# Small molecules identified in feces of zoo-housed South American coatis (Nasua nasua)

Fresh feces from South American coatis at a zoological center were suspended in anaerobic buffered saline with glycerol and analysed by untargeted LC–MS/MS. Compounds were named by matching fragment spectra to libraries, which captures only a fraction of the fecal metabolome. Coatis are omnivorous members of the raccoon family that eat fruit, invertebrates and small animals.

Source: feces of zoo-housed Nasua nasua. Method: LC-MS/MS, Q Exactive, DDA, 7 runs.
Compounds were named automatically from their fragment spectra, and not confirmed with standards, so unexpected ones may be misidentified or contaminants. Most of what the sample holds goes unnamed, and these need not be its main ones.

Compound	Runs found in
Arginine	7/7
Glutamic acid	7/7
Loliolide	7/7
Pantothenic acid	7/7
12-Ketolithocholic acid	6/7
Lithocholic acid	6/7
Methionine	6/7
Tyrosine	6/7
Glycyl-phenylalanine	5/7
Indolelactic acid	5/7
pyroGlu-Pro	5/7
Trp-Phe	5/7
3,4,5-Trimethoxyphenol	4/7
Asp-Phe	4/7
Asparaginyl-phenylalanine	4/7
Aspartic acid	4/7
Citrulline	4/7
N,N'-Diacetylcadaverine	4/7
N-Acetylglutamic acid	4/7
N1-Acetylspermidine	4/7
Pinocembrin	4/7
Taurolithocholic acid	4/7
Tetrahydroharman-3-carboxylic acid	4/7
1,4a-Dimethyl-9-oxo-7-propan-2-yl-3,4,10,10a-tetrahydro-2H-phenanthrene-1-carboxylic acid	3/7
Cholic acid	3/7
Glu-Tyr	3/7
Phenylalanyl-tryptophan	3/7
Thr-Phe	3/7
Tyrosyl-proline	3/7
3a-7,12-Diketo-cholanic acid	2/7
Agmatine	2/7
Diferuloylputrescine	2/7
Dihydrodaidzein	2/7
Glycocholic acid	2/7
N-Acetylphenylalanine	2/7
Sinapic acid	2/7
Spermidine	2/7
Val-Trp	2/7
Val-Tyr	2/7

Many short dipeptides, several containing phenylalanine, tryptophan or tyrosine, suggest incomplete protein digestion, and indolelactic acid and agmatine are typical bacterial amino acid products. Plant compounds such as pinocembrin, sinapic acid, diferuloylputrescine and the isoflavone metabolite dihydrodaidzein reflect the fruit and plant part of the diet, alongside cholic acid and its bacterial derivatives.